== Oryctolagus cuniculus G1TDC3 – Gal_mutarotas_2 domain-containing protein ==

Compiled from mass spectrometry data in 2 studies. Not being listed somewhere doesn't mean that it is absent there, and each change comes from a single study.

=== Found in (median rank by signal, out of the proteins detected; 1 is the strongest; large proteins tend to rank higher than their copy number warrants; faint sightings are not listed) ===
• liver | rank 240 of 1100 (1 study)
• heart left ventricle | rank 530 of 4300 (1 study)
• liver (Oryctolagus cuniculus with Rabbit haemorrhagic disease virus) | rank 330 of 1200 (1 study)